# Plasma membrane calcium-transporting ATPase 2 (Atp2b2) in Rattus norvegicus

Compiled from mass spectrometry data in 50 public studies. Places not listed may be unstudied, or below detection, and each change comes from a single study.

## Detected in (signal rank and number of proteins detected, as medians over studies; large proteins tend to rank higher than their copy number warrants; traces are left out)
cerebellum molecular layer [rank 50 of 5100 (1 study)]
cerebellar white matter [rank 110 of 4900 (1 study)]
frontal cortex [rank 120 of 5800 (2 studies, 71 to 170)]
neocortex [rank 95 of 3300 (1 study)]
medial prefrontal cortex [rank 140 of 4500 (1 study)]
cerebral cortex [rank 160 of 3900 (1 study)]
nucleus accumbens [rank 240 of 5900 (2 studies, 200 to 270)]
medial amygdala [rank 220 of 4500 (1 study)]
hippocampus [rank 240 of 4000 (11 studies, middle half 170 to 270)]
spinal dorsal horn [rank 170 of 1700 (1 study)]
brain [rank 320 of 3200 (9 studies, middle half 190 to 350)]
spinal cord [rank 460 of 5500 (4 studies, 220 to 1500)]
lateral septum [rank 460 of 3800 (1 study)]
trigeminal ganglion [rank 620 of 4800 (1 study)]
INS-1E cells [rank 1600 of 10000 (1 study)]
cortical neurons [rank 990 of 3300 (2 studies, 900 to 1100)]
neurointermediate lobe of pituitary [rank 1500 of 7400 (2 studies, 1400 to 1600)]
Sertoli cells [rank 2100 of 4400 (1 study)]
INS-1 832/13 cells [rank 2100 of 3200 (1 study)]
heart [rank 3200 of 6500 (2 studies, 3100 to 3200)]
kidney [rank 3100 of 5300 (2 studies, 1800 to 4500)]
cultured neuronal cells [rank 3400 of 6300 (1 study)]

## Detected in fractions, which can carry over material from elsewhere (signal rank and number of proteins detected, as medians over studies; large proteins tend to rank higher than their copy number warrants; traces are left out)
frontal cortex, synaptosomes [rank 45 of 6700 (1 study)]
prefrontal cortex, synaptosomes [rank 59 of 1800 (1 study)]
hippocampus, synaptoneurosomes [rank 130 of 3800 (1 study)]
striatum, membranes [rank 120 of 2400 (1 study)]
cultured neurons, membranes [rank 160 of 2300 (1 study)]
prefrontal cortex, non-synaptic mitochondria [rank 130 of 960 (1 study)]
brain, synaptic vesicles [rank 320 of 2300 (2 studies, 200 to 450)]
INS-1E cells, nucleus [rank 880 of 9300 (1 study)]
INS-1E cells, membranes [rank 1100 of 9300 (1 study)]

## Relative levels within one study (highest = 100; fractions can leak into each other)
brain 100
fractions of INS-1E cells: nucleus 100, membranes 50, whole 34, cytoplasm 4

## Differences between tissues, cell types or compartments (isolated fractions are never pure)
Rattus norvegicus brain | synaptic vesicle fraction vs synaptosome fraction | 3.1× lower (n=3)
Rattus norvegicus | brain vs liver | quantified only in brain (n=3)
Rattus norvegicus INS-1E cells | cytoplasm vs total lysate | 12× lower (n=3)
Rattus norvegicus INS-1E cells | nucleus vs total lysate | 2.8× higher (n=3)
Rattus norvegicus | liver vs brain | quantified only in brain (n=8, technical repeats)